# NCU01177 (NAD dependent epimerase/dehydratase), Neurospora crassa

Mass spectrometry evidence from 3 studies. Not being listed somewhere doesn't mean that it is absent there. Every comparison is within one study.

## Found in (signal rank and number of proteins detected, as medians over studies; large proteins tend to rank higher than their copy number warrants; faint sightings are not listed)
- mycelium | #980 of 3600 (1 study)
- cultured cells | #1000 of 3200 (2 studies, 1000 to 1100)
- conidia | #1100 of 3600 (1 study)